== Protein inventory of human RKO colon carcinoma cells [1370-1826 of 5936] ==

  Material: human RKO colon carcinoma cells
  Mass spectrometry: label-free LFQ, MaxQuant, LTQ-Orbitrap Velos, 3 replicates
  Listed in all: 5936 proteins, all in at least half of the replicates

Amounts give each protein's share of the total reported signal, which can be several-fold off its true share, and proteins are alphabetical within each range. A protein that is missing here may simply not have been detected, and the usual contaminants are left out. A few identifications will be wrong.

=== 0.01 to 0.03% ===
ABCB7 (Iron-sulfur clusters transporter ABCB7, mitochondrial); ABCC1 (Multidrug resistance-associated protein 1); ABCC4 (ATP-binding cassette sub-family C member 4); ABRACL (Costars family protein ABRACL); ACAA1 (3-ketoacyl-CoA thiolase, peroxisomal); ACSL3 (Fatty acid CoA ligase Acsl3); ACTR1B (Beta-centractin); ADK (Adenosine kinase); ADSS2 (Adenylosuccinate synthetase isozyme 2); AIFM2 (Ferroptosis suppressor protein 1); AIMP2 (Aminoacyl tRNA synthase complex-interacting multifunctional protein 2); ALG1 (Chitobiosyldiphosphodolichol beta-mannosyltransferase); ANAPC1 (Anaphase-promoting complex subunit 1); ANKFY1 (Rabankyrin-5); ANKRD17 (Ankyrin repeat domain-containing protein 17); ANXA11 (Annexin A11); AP1G1 (AP-1 complex subunit gamma-1); AP1M1 (AP-1 complex subunit mu-1); AP3M1 (AP-3 complex subunit mu-1); APEH (Acylamino-acid-releasing enzyme); ARAP1 (Arf-GAP with Rho-GAP domain, ANK repeat and PH domain-containing protein 1); ARFGAP3 (ADP-ribosylation factor GTPase-activating protein 3); ARFGEF2 (Brefeldin A-inhibited guanine nucleotide-exchange protein 2); ARHGAP1 (Rho GTPase-activating protein 1); ARIH1 (E3 ubiquitin-protein ligase ARIH1); ARMC10 (Armadillo repeat-containing protein 10); ARMCX3 (Armadillo repeat-containing X-linked protein 3); ATG7 (Ubiquitin-like modifier-activating enzyme ATG7); ATP5MK (ATP synthase F(0) complex subunit k, mitochondrial).
ATP6V1C1 (V-type proton ATPase subunit C 1); ATP6V1E1 (V-type proton ATPase subunit E 1); ATXN2 (Ataxin-2); ATXN2L (Ataxin-2-like protein); BAZ1B (Tyrosine-protein kinase BAZ1B); BCL2L13 (Bcl-2-like protein 13); BCLAF1 (Bcl-2-associated transcription factor 1); BOLA2 (BolA-like protein 2); BSDC1 (BSD domain-containing protein 1); BYSL (Bystin); C11orf68 (UPF0696 protein C11orf68); CAMK1 (Calcium/calmodulin-dependent protein kinase type 1); CAPG (Macrophage-capping protein); CBFB (Core-binding factor subunit beta); CCAR1 (Cell division cycle and apoptosis regulator protein 1); CD63 (CD63 antigen); CD9 (CD9 antigen); CDC123 (Translation initiation factor eIF2 assembly protein); CDC23 (Cell division cycle protein 23 homolog); CDK5 (Cyclin-dependent kinase 5); CDV3 (Protein CDV3 homolog); CERT1 (Ceramide transfer protein); CGAS (Cyclic GMP-AMP synthase); CIAO1 (Probable cytosolic iron-sulfur protein assembly protein CIAO1); CIAO2B (Cytosolic iron-sulfur assembly component 2B); CKAP4 (Cytoskeleton-associated protein 4); CKMT1A (Creatine kinase U-type, mitochondrial); CLNS1A (Methylosome subunit pICln); CLTB (Clathrin light chain B).
CMBL (Carboxymethylenebutenolidase homolog); CMC2 (COX assembly mitochondrial protein 2 homolog); CMTR1 (Cap-specific mRNA (nucleoside-2'-O-)-methyltransferase 1); CNBP (CCHC-type zinc finger nucleic acid binding protein); CNOT9 (CCR4-NOT transcription complex subunit 9); CNPY2 (Protein canopy homolog 2); COPS7B (COP9 signalosome complex subunit 7b); COX5A (Cytochrome c oxidase subunit 5A, mitochondrial); COX6C (Cytochrome c oxidase subunit 6C); CPNE1 (Copine-1); CPSF7 (Cleavage and polyadenylation specificity factor subunit 7); CRKL (Crk-like protein); CRLF3 (Cytokine receptor-like factor 3); CSNK1D (Casein kinase I isoform delta); CSRP1 (Cysteine and glycine-rich protein 1); CSTB (Cystatin-B); CSTF1 (Cleavage stimulation factor subunit 1); CTH (Cystathionine gamma-lyase); CUL4A (Cullin-4A); CWC27 (Spliceosome-associated protein CWC27 homolog); CYB5B (Cytochrome b5 type B); CYRIB (CYFIP-related Rac1 interactor B); DARS2 (Aspartate--tRNA ligase, mitochondrial); DBR1 (Lariat debranching enzyme); DBT (Lipoamide acyltransferase component of branched-chain alpha-keto acid dehydrogenase complex, mitochondrial); DCAF1 (DDB1- and CUL4-associated factor 1); DCK (Deoxycytidine kinase); DCPS (m7GpppX diphosphatase); DCTD (Deoxycytidylate deaminase).
DDAH1 (N(G),N(G)-dimethylarginine dimethylaminohydrolase 1); DDX23 (Probable ATP-dependent RNA helicase DDX23); DDX24 (ATP-dependent RNA helicase DDX24); DDX27 (Probable ATP-dependent RNA helicase DDX27); DDX50 (ATP-dependent RNA helicase DDX50); DHX16 (Pre-mRNA-splicing factor ATP-dependent RNA helicase DHX16); DHX30 (ATP-dependent RNA helicase DHX30); DHX37 (Probable ATP-dependent RNA helicase DHX37); DIAPH2 (Protein diaphanous homolog 2); DIS3L2 (DIS3-like exonuclease 2); DNAJA3 (DnaJ homolog subfamily A member 3, mitochondrial); DNAJC13 (DnaJ homolog subfamily C member 13); DNAJC9 (DnaJ homolog subfamily C member 9); DNM2 (Dynamin-2); DPH2 (2-(3-amino-3-carboxypropyl)histidine synthase subunit 2); DPP3 (Dipeptidyl peptidase 3); DPP9 (Dipeptidyl peptidase 9); DSTN (Destrin); DYNC1LI1 (Cytoplasmic dynein 1 light intermediate chain 1); DYNC1LI2 (Cytoplasmic dynein 1 light intermediate chain 2); DYNLRB1 (Dynein light chain roadblock-type 1); EBNA1BP2 (Probable rRNA-processing protein EBP2); ECI2 (Enoyl-CoA delta isomerase 2); EDC3 (Enhancer of mRNA-decapping protein 3); EDF1 (Endothelial differentiation-related factor 1); EEF1E1 (Eukaryotic translation elongation factor 1 epsilon-1); EFHD2 (EF-hand domain-containing protein D2); EHD1 (EH domain-containing protein 1); EIF2AK4 (eIF-2-alpha kinase GCN2).
EIF2D (Eukaryotic translation initiation factor 2D); EIF3J (Eukaryotic translation initiation factor 3 subunit J); EIF4E (Eukaryotic translation initiation factor 4E); ELAVL1 (ELAV-like protein 1); ELP2 (Elongator complex protein 2); EML3 (Echinoderm microtubule-associated protein-like 3); EML4 (Echinoderm microtubule-associated protein-like 4); ENOPH1 (Enolase-phosphatase E1); ENSA (Alpha-endosulfine); EPS15 (Epidermal growth factor receptor substrate 15); ERI1 (3'-5' exoribonuclease 1); ESF1 (ESF1 homolog); ETNK1 (Ethanolamine kinase 1); EXOC4 (Exocyst complex component 4); EXOC5 (Exocyst complex component 5); EXOC7 (Exocyst complex component 7); FAF2 (FAS-associated factor 2); FAM83H (Protein FAM83H); FBXO30 (F-box only protein 30); FKBP10 (Peptidyl-prolyl cis-trans isomerase FKBP10); FKBP15 (FK506-binding protein 15); FKBP1A (Peptidyl-prolyl cis-trans isomerase FKBP1A); FKBP2 (Peptidyl-prolyl cis-trans isomerase FKBP2); FRMD4A (FERM domain-containing protein 4A); FXR1 (RNA-binding protein FXR1); G3BP2 (Ras GTPase-activating protein-binding protein 2); GAA (Lysosomal alpha-glucosidase); GAK (Cyclin-G-associated kinase); GALK2 (N-acetylgalactosamine kinase).
GATD3 (Glutamine amidotransferase-like class 1 domain-containing protein 3, mitochondrial); GBE1 (1,4-alpha-glucan-branching enzyme); GCAT (2-amino-3-ketobutyrate coenzyme A ligase, mitochondrial); GFM1 (Elongation factor G, mitochondrial); GGH (Gamma-glutamyl hydrolase); GIPC1 (PDZ domain-containing protein GIPC1); GNAI2 (Guanine nucleotide-binding protein G(i) subunit alpha-2); GNAI3 (Guanine nucleotide-binding protein G(i) subunit alpha-3); GNPDA2 (Glucosamine-6-phosphate deaminase 2); GOLGB1 (Golgin subfamily B member 1); GPS1 (COP9 signalosome complex subunit 1); GPT2 (Alanine aminotransferase 2); GPX8 (Probable glutathione peroxidase 8); GRB2 (Growth factor receptor-bound protein 2); GRIPAP1 (GRIP1-associated protein 1); GRSF1 (G-rich sequence factor 1); GTF2E1 (General transcription factor IIE subunit 1); GTF2H1 (General transcription factor IIH subunit 1); GTF2I (General transcription factor II-I); GTF3C1 (General transcription factor 3C polypeptide 1); H2AX (Histone H2AX); HM13 (Signal peptide peptidase); HNRNPLL (Heterogeneous nuclear ribonucleoprotein L-like); HSD17B11 (Estradiol 17-beta-dehydrogenase 11); HTRA2 (Serine protease HTRA2, mitochondrial); IDE (Insulin-degrading enzyme); IDH3G (Isocitrate dehydrogenase [NAD] subunit gamma, mitochondrial); IGF2R (Cation-independent mannose-6-phosphate receptor); IPO7 (Importin-7).
ISY1 (Pre-mRNA-splicing factor ISY1 homolog); ITGA5 (Integrin alpha-5); ITSN2 (Intersectin-2); IVD (Isovaleryl-CoA dehydrogenase, mitochondrial); JMJD1C (Probable JmjC domain-containing histone demethylation protein 2C); KAT8 (Histone acetyltransferase KAT8); KHDRBS1 (KH domain-containing, RNA-binding, signal transduction-associated protein 1); KLC1 (Kinesin light chain 1); LIG3 (DNA ligase 3); LMAN1 (Protein ERGIC-53); LRPAP1 (Alpha-2-macroglobulin receptor-associated protein); LRRC40 (Leucine-rich repeat-containing protein 40); LRRC47 (Leucine-rich repeat-containing protein 47); LRRFIP1 (Leucine-rich repeat flightless-interacting protein 1); LTN1 (E3 ubiquitin-protein ligase listerin); LYPLA2 (Acyl-protein thioesterase 2); M6PR (Cation-dependent mannose-6-phosphate receptor); MACROH2A2 (Core histone macro-H2A.2); MAN2C1 (Alpha-mannosidase 2C1); MANF (Mesencephalic astrocyte-derived neurotrophic factor); MAPK1 (Mitogen-activated protein kinase 1); MARS2 (Methionine--tRNA ligase, mitochondrial); MCAT (Malonyl-CoA-acyl carrier protein transacylase, mitochondrial); MCCC2 (Methylcrotonoyl-CoA carboxylase beta chain, mitochondrial); MCTS1 (Malignant T-cell-amplified sequence 1); MED14 (Mediator of RNA polymerase II transcription subunit 14); MEPCE (7SK snRNA methylphosphate capping enzyme); MGMT (Methylated-DNA--protein-cysteine methyltransferase); MMS19 (MMS19 nucleotide excision repair protein homolog).
MOCS3 (Adenylyltransferase and sulfurtransferase MOCS3); MORC3 (MORC family CW-type zinc finger protein 3); MORF4L1 (Mortality factor 4-like protein 1); MRPL1 (Large ribosomal subunit protein uL1m); MRPL10 (Large ribosomal subunit protein uL10m); MRPL39 (Large ribosomal subunit protein mL39); MRPL41 (Large ribosomal subunit protein mL41); MRPL45 (Large ribosomal subunit protein mL45); MRPS17 (Small ribosomal subunit protein uS17m); MRPS22 (Small ribosomal subunit protein mS22); MRPS35 (Small ribosomal subunit protein mS35); MRPS9 (Small ribosomal subunit protein uS9m); MTA1 (Metastasis-associated protein MTA1); MTA2 (Metastasis-associated protein MTA2); MTHFD1L (Monofunctional C1-tetrahydrofolate synthase, mitochondrial); MTPAP (Poly(A) RNA polymerase, mitochondrial); MYCBP (c-Myc-binding protein); MYG1 (MYG1 exonuclease); MYO1B (Unconventional myosin-Ib); MYO1C (Unconventional myosin-Ic); NAA25 (N-alpha-acetyltransferase 25, NatB auxiliary subunit); NAGK (N-acetyl-D-glucosamine kinase); NAPRT (Nicotinate phosphoribosyltransferase); NCAPD2 (Condensin complex subunit 1); NCKAP1 (Nck-associated protein 1); NDUFA11 (NADH dehydrogenase [ubiquinone] 1 alpha subcomplex subunit 11); NDUFAB1 (Acyl carrier protein, mitochondrial); NDUFS7 (NADH dehydrogenase [ubiquinone] iron-sulfur protein 7, mitochondrial); NELFCD (Negative elongation factor C/D).
NGDN (Neuroguidin); NHP2 (H/ACA ribonucleoprotein complex subunit 2); NIF3L1 (NIF3-like protein 1); NOL9 (Polynucleotide 5'-hydroxyl-kinase NOL9); NOM1 (Nucleolar MIF4G domain-containing protein 1); NT5C (5'(3')-deoxyribonucleotidase, cytosolic type); NTMT1 (N-terminal Xaa-Pro-Lys N-methyltransferase 1); NTPCR (Cancer-related nucleoside-triphosphatase); NUCB2 (Nucleobindin-2); NUDT19 (Acyl-coenzyme A diphosphatase NUDT19); NUFIP2 (FMR1-interacting protein NUFIP2); NUP107 (Nuclear pore complex protein Nup107); NUP214 (Nuclear pore complex protein Nup214); NUP85 (Nuclear pore complex protein Nup85); OAT (Ornithine aminotransferase, mitochondrial); OPTN (Optineurin); OSBPL2 (Oxysterol-binding protein-related protein 2); OXSM (3-oxoacyl-[acyl-carrier-protein] synthase, mitochondrial); PAFAH1B1 (Platelet-activating factor acetylhydrolase IB subunit beta); PAK1IP1 (p21-activated protein kinase-interacting protein 1); PAM16 (Mitochondrial import inner membrane translocase subunit TIM16); PAPOLA (Poly(A) polymerase alpha); PCYT1A (Choline-phosphate cytidylyltransferase A); PDHA1 (Pyruvate dehydrogenase E1 component subunit alpha, somatic form, mitochondrial); PDHB (Pyruvate dehydrogenase E1 component subunit beta, mitochondrial); PDLIM7 (PDZ and LIM domain protein 7); PELP1 (Proline-, glutamic acid- and leucine-rich protein 1); PEX19 (Peroxisomal biogenesis factor 19); PFDN2 (Prefoldin subunit 2).
PFDN6 (Prefoldin subunit 6); PFKL (ATP-dependent 6-phosphofructokinase, liver type); PGRMC2 (Membrane-associated progesterone receptor component 2); PHIP (PH-interacting protein); PI4K2A (Phosphatidylinositol 4-kinase type 2-alpha); PIK3C2A (Phosphatidylinositol 4-phosphate 3-kinase C2 domain-containing subunit alpha); PITPNA (Phosphatidylinositol transfer protein alpha isoform); PITRM1 (Presequence protease, mitochondrial); PLAA (Phospholipase A-2-activating protein); PLCG1 (1-phosphatidylinositol 4,5-bisphosphate phosphodiesterase gamma-1); PLPBP (Pyridoxal phosphate homeostasis protein); PLS3 (Plastin-3); PMM2 (Phosphomannomutase 2); POGZ (Pogo transposable element with ZNF domain); POLR1B (DNA-directed RNA polymerase I subunit RPA2); POLR1E (DNA-directed RNA polymerase I subunit RPA49); POLR2B (DNA-directed RNA polymerase II subunit RPB2); PON2 (Serum paraoxonase/arylesterase 2); PPAT (Amidophosphoribosyltransferase); PPID (Peptidyl-prolyl cis-trans isomerase D); PPIF (Peptidyl-prolyl cis-trans isomerase F, mitochondrial); PPIG (Peptidyl-prolyl cis-trans isomerase G); PPIL4 (Peptidyl-prolyl cis-trans isomerase-like 4); PPM1F (Protein phosphatase 1F); PPP1R7 (Protein phosphatase 1 regulatory subunit 7); PPP2R5D (Serine/threonine-protein phosphatase 2A 56 kDa regulatory subunit delta isoform); PPP3CA (Protein phosphatase 3 catalytic subunit alpha); PPP4C (Serine/threonine-protein phosphatase 4 catalytic subunit); PPP4R1 (Serine/threonine-protein phosphatase 4 regulatory subunit 1).
PRKAR2A (cAMP-dependent protein kinase type II-alpha regulatory subunit); PRKCD (Protein kinase C delta type); PRPF3 (U4/U6 small nuclear ribonucleoprotein Prp3); PRPF31 (U4/U6 small nuclear ribonucleoprotein Prp31); PRPF4 (U4/U6 small nuclear ribonucleoprotein Prp4); PRPS2 (Ribose-phosphate pyrophosphokinase 2); PSAP (Prosaposin); PSIP1 (PC4 and SFRS1-interacting protein); PSMA3 (Proteasome subunit alpha type-3); PSMB1 (Proteasome subunit beta type-1); PSMD4 (26S proteasome non-ATPase regulatory subunit 4); PSMG1 (Proteasome assembly chaperone 1); PSPH (Phosphoserine phosphatase); PTGR1 (Prostaglandin reductase 1); PTRH2 (Peptidyl-tRNA hydrolase 2, mitochondrial); PUM3 (Pumilio homolog 3); QDPR (Dihydropteridine reductase); QNG1 (Queuosine 5'-phosphate N-glycosylase/hydrolase); RAB3GAP2 (Rab3 GTPase-activating protein non-catalytic subunit); RAB7A (Ras-related protein Rab-7a); RAB8A (Ras-related protein Rab-8A); RABEP1 (Rab GTPase-binding effector protein 1); RABL6 (Rab-like protein 6); RAC1 (Ras-related C3 botulinum toxin substrate 1); RANBP6 (Ran-binding protein 6); RBFOX2 (RNA binding protein fox-1 homolog 2); RBM10 (RNA-binding protein 10); RBM15 (RNA-binding protein 15); RBM26 (RNA-binding protein 26).
RCC2 (Protein RCC2); RCN2 (Reticulocalbin-2); REXO2 (Oligoribonuclease, mitochondrial); RFC5 (Replication factor C subunit 5); RHEB (GTP-binding protein Rheb); RHOT1 (Mitochondrial Rho GTPase 1); RIC8A (Chaperone Ric-8A); RIPK2 (Receptor-interacting serine/threonine-protein kinase 2); RNPEP (Putative uncharacterized protein RNPEP); RNPS1 (RNA-binding protein with serine-rich domain 1); ROCK2 (Rho-associated protein kinase 2); RP11-101E13.2-007 (Ubiquitin carboxyl-terminal hydrolase L5); RPA1 (Replication protein A 70 kDa DNA-binding subunit); RPA3 (Replication protein A 14 kDa subunit); RPAP3 (RNA polymerase II-associated protein 3); RPL10/RPL10L (Large ribosomal subunit protein uL16); RPL26L1 (Ribosomal protein uL24-like); RPL36 (Large ribosomal subunit protein eL36); RPL36A (Large ribosomal subunit protein eL42); RPL37A (Large ribosomal subunit protein eL43); RPRD1A (Regulation of nuclear pre-mRNA domain-containing protein 1A); RPRD1B (Regulation of nuclear pre-mRNA domain-containing protein 1B); RPS15A (Small ribosomal subunit protein uS8); RPS26/RPS26P11 (Small ribosomal subunit protein eS26); RPS6KA3 (Ribosomal protein S6 kinase alpha-3); RRM2B (Ribonucleoside-diphosphate reductase subunit M2 B); RTCA (RNA 3'-terminal phosphate cyclase); RTKN (Rhotekin); SCAF4 (SR-related and CTD-associated factor 4).
SCAMP3 (Secretory carrier-associated membrane protein 3); SCYL1 (N-terminal kinase-like protein); SEC13 (Protein SEC13 homolog); SEC14L2 (SEC14-like protein 2); SEC23A (Protein transport protein Sec23A); SEC31A (Protein transport protein Sec31A); SERPINB9 (Serpin B9); SETD7 (Histone-lysine N-methyltransferase SETD7); SF1 (Splicing factor 1); SFXN1 (Sideroflexin-1); SGPL1 (Sphingosine-1-phosphate lyase 1); SIN3A (Paired amphipathic helix protein Sin3a); SLC1A5 (Neutral amino acid transporter B(0)); SLC25A1 (Tricarboxylate transport protein, mitochondrial); SLC25A22 (Mitochondrial glutamate carrier 1); SLC27A4 (Long-chain fatty acid transport protein 4); SLIRP (SRA stem-loop-interacting RNA-binding protein, mitochondrial); SMARCA4 (SWI/SNF-related matrix-associated actin-dependent regulator of chromatin subfamily A member 4); SMARCC2 (SWI/SNF complex subunit SMARCC2); SMC4 (Structural maintenance of chromosomes protein 4); SMG8 (Nonsense-mediated mRNA decay factor SMG8); SMNDC1 (Survival of motor neuron-related-splicing factor 30); SMURF2 (E3 ubiquitin-protein ligase SMURF2); SNRPE (Small nuclear ribonucleoprotein E); SON (Protein SON); SPRYD4 (SPRY domain-containing protein 4); SPTBN2 (Spectrin beta chain, non-erythrocytic 2); SPTLC2 (Serine palmitoyltransferase 2); SRP72 (Signal recognition particle subunit SRP72).
SRPRB (Signal recognition particle receptor subunit beta); SRSF11 (Serine/arginine-rich splicing factor 11); SRSF4 (Serine/arginine-rich splicing factor 4); SRSF5 (Serine/arginine-rich splicing factor 5); SSBP1 (Single-stranded DNA-binding protein, mitochondrial); STAG2 (Cohesin subunit SA-2); STAU1 (Double-stranded RNA-binding protein Staufen homolog 1); STK26 (Serine/threonine-protein kinase 26); SUGT1 (Protein SGT1 homolog); SUMF2 (Inactive C-alpha-formylglycine-generating enzyme 2); SUPV3L1 (ATP-dependent RNA helicase SUPV3L1, mitochondrial); SWAP70 (Switch-associated protein 70); TARS3 (Threonine--tRNA ligase 2, cytoplasmic); TASOR (Protein TASOR); TASOR2 (Protein TASOR 2); TBC1D13 (TBC1 domain family member 13); TBC1D15 (TBC1 domain family member 15); TBC1D4 (TBC1 domain family member 4); TBCB (Tubulin-folding cofactor B); TBL1XR1 (F-box-like/WD repeat-containing protein TBL1XR1); TES (Testin); TFAM (Transcription factor A, mitochondrial); TFCP2 (Alpha-globin transcription factor CP2); THEM6 (Protein THEM6); TIAL1 (Nucleolysin TIAR); TIMP1 (Metalloproteinase inhibitor 1); TJP1 (Tight junction protein 1); TMED10 (Transmembrane emp24 domain-containing protein 10); TMED2 (Transmembrane emp24 domain-containing protein 2).
TMF1 (TATA element modulatory factor); TMPO (Lamina-associated polypeptide 2, isoform alpha); TMX3 (Protein disulfide-isomerase TMX3); TP53RK (EKC/KEOPS complex subunit TP53RK); TPM4 (Tropomyosin alpha-4 chain); TRA2A (Transformer-2 protein homolog alpha); TRA2B (Transformer-2 protein homolog beta); TRIM33 (E3 ubiquitin-protein ligase TRIM33); TRIM56 (E3 ubiquitin-protein ligase TRIM56); TRMT11 (tRNA (guanine(10)-N(2))-methyltransferase TRMT11); TSG101 (Tumor susceptibility gene 101 protein); TTI1 (TELO2-interacting protein 1 homolog); TWF2 (Twinfilin-2); TXLNA (Alpha-taxilin); TXNL4A (Thioredoxin-like protein 4A); TXNRD1 (Thioredoxin reductase 1, cytoplasmic); UBA2 (SUMO-activating enzyme subunit 2); UBE2S (Ubiquitin-conjugating enzyme E2 S); UFC1 (Ubiquitin-fold modifier-conjugating enzyme 1); UFM1 (Ubiquitin-fold modifier 1); UHRF1 (E3 ubiquitin-protein ligase UHRF1); UPF2 (Regulator of nonsense transcripts 2); UQCC2 (Ubiquinol-cytochrome c reductase complex assembly factor 2); URI1 (Unconventional prefoldin RPB5 interactor 1); URM1 (Ubiquitin-related modifier 1); USP24 (Ubiquitin carboxyl-terminal hydrolase 24); UTP25 (U3 small nucleolar RNA-associated protein 25 homolog); UTP4 (U3 small nucleolar RNA-associated protein 4 homolog); UTP6 (U3 small nucleolar RNA-associated protein 6 homolog).
VAC14 (Protein VAC14 homolog); VAV2 (Guanine nucleotide exchange factor VAV2); VBP1 (Prefoldin subunit 3); VCPIP1 (Deubiquitinating protein VCPIP1); VKORC1L1 (Vitamin K epoxide reductase complex subunit 1-like protein 1); VPS29 (Vacuolar protein sorting-associated protein 29); VPS45 (Vacuolar protein sorting-associated protein 45); VPS4A (Vacuolar protein sorting-associated protein 4A); VPS4B (Vacuolar protein sorting-associated protein 4B); WARS2 (Tryptophan--tRNA ligase, mitochondrial); WASHC2C (WASH complex subunit 2C); WASL (Actin nucleation-promoting factor WASL); WDFY1 (WD repeat and FYVE domain-containing protein 1); WDR4 (tRNA (guanine-N(7)-)-methyltransferase non-catalytic subunit WDR4); XPO7 (Exportin-7); YME1L1 (ATP-dependent zinc metalloprotease YME1L1); YWHAB (14-3-3 protein beta/alpha); ZC3HAV1 (Zinc finger CCCH-type antiviral protein 1); ZNF326 (DBIRD complex subunit ZNF326); ZNFX1 (NFX1-type zinc finger-containing protein 1); ZNRD2 (Protein ZNRD2); ZPR1 (Zinc finger protein ZPR1).